Phgdh (D-3-phosphoglycerate dehydrogenase) in Rattus norvegicus

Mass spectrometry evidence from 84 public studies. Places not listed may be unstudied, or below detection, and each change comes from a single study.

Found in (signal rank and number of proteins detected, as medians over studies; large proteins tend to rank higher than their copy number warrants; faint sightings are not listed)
• trigeminal ganglion | #140 of 4800 (1 study)
• cerebellar white matter | #140 of 4900 (1 study)
• heart primordium | #190 of 7200 (1 study)
• Sertoli cells | #160 of 4400 (1 study)
• cardiac fibroblasts | #130 of 2800 (1 study)
• cerebellum molecular layer | #180 of 5100 (1 study)
• cortical neurons | #180 of 3300 (2 studies, 160 to 190)
• spinal cord | #290 of 5500 (4 studies, 240 to 720)
• medial amygdala | #270 of 4500 (1 study)
• testis | #230 of 3000 (4 studies, 180 to 310)
• RCS cells | #250 of 3400 (1 study)
• oligodendrocyte precursor cells | #260 of 3400 (1 study)
• primitive heart tube | #410 of 7100 (1 study)
• ependymal cells | #180 of 1100 (1 study)
• spermatocytes | #370 of 4300 (1 study)
• submandibular gland | #390 of 4700 (1 study)
• kidney | #360 of 4000 (6 studies, 240 to 490)
• brain | #360 of 3200 (9 studies, middle half 330 to 500)
• hippocampus | #470 of 4200 (10 studies, middle half 370 to 650)
• astrocytes | #340 of 2200 (2 studies, 190 to 500)
• thymus | #450 of 3800 (1 study)
• NR8383 macrophages | #270 of 1300 (1 study)
• kidney tubules | #620 of 5900 (1 study)
• frontal cortex | #650 of 5800 (2 studies, 340 to 950)
• nucleus accumbens | #670 of 5900 (2 studies, 250 to 1100)
• cardiomyocytes | #540 of 3500 (4 studies, 270 to 1400)
• NR8383 cells | #580 of 3700 (2 studies, 310 to 840)
• C6 cells | #340 of 1100 (2 studies, 290 to 380)
• spermatids | #680 of 4200 (1 study)
• lateral septum | #650 of 3800 (1 study)
• spinal dorsal horn | #440 of 1700 (1 study)
• cochlea | #480 of 2000 (1 study)
• neocortex | #620 of 3300 (1 study)
• visual cortex | #480 of 1900 (1 study)
• R28 cells | #770 of 4200 (1 study)
• neurointermediate lobe of pituitary | #1000 of 7400 (2 studies, 700 to 1400)
• ovary | #620 of 2400 (1 study)
• urine | #640 of 1900 (1 study)
• PC12 cells | #900 of 3600 (3 studies, 640 to 1100)
• liver microtissues | #470 of 880 (1 study)
• glomerulus | #1300 of 6200 (1 study)
• bone marrow mesenchymal stromal cells | #1400 of 7300 (1 study)
• medial prefrontal cortex | #1100 of 4500 (1 study)
• prostate | #1100 of 3900 (1 study)
• cerebral cortex | #1100 of 3900 (1 study)
• spleen | #950 of 2600 (1 study)
• cardiomyocyte-neuron co-culture | #960 of 2500 (1 study)
• liver | #1100 of 2700 (6 studies, 700 to 1800)
• skeletal muscle | #1400 of 3400 (1 study)
• lung | #2200 of 7600 (2 studies, 2000 to 2300)
• atrial cardiomyocytes | #1700 of 4400 (1 study)
• cultured neuronal cells | #2600 of 6300 (1 study)
• left atrium | #2700 of 5600 (1 study)
• right atrium | #2900 of 5700 (1 study)
• right ventricle | #3400 of 5300 (1 study)

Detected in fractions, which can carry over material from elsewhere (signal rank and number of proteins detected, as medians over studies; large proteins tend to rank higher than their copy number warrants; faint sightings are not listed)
• prefrontal cortex, cytosol | #190 of 1200 (2 studies)
• hippocampus, synaptoneurosomes | #430 of 3800 (1 study)
• hippocampus, synaptosomes | #330 of 2100 (1 study)
• L6 myoblasts, membranes | #660 of 6200 (1 study)
• cardiomyocytes, membranes and myofilaments | #370 of 1500 (1 study)
• striatum, membranes | #490 of 2400 (1 study)
• prefrontal cortex, synaptosomes | #450 of 1800 (1 study)
• frontal cortex, synaptosomes | #1100 of 6700 (1 study)
• brain, synaptic vesicles | #830 of 3200 (1 study)

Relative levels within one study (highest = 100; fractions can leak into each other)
• testis 100, kidney 91, brain 58, liver 52, down to lung 2
• testis 100, kidney 72, skeletal muscle 14, lung 8
• kidney 100, testis 70, brain 53, liver 8

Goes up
• neonatal rat ventricular myocytes in culture; Tbx18 transduction vs GFP transduction: 1.3x (n=5)

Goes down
• rat PC12 cells (total cell lysate); ATG5 knockout vs wild type: 2.4x (n=3)
• primary cells from DMBA-induced mammary tumours of female Wistar rats, expanded in culture; 3D spheroid culture vs 2D monolayer culture: 2.9x (n=5)

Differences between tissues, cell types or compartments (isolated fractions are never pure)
• Rattus norvegicus; brain vs liver: 5.3x higher (n=3)
• Rattus norvegicus; cardiac fibroblasts vs cardiomyocytes: 1.8x higher (n=3)
• femoral bone tissue of rats; defect callus with scaffold vs contralateral bone, non-diabetic rats, 21 days: 1.6x lower (n=4)
• femoral bone tissue of rats; defect callus with scaffold vs contralateral bone, diabetic rats, 21 days: 2.2x lower (n=4)
• Rattus norvegicus; kidney vs lung: 36x higher (n=8, technical repeats)
• Rattus norvegicus; kidney vs liver: 6.7x higher (n=3)
• Rattus norvegicus; tubules vs glomeruli, after ex vivo perifusion: 2.7x higher (n=3)
• heart tissue of rats; left atrium vs left ventricle: 5.1x higher (n=3)
• Rattus norvegicus; lung vs kidney: 9.6x lower (n=4)
• Rattus norvegicus; leg muscle vs kidney: 4.5x lower (n=4)
• Rattus norvegicus; testis vs liver: 6.2x higher (n=3)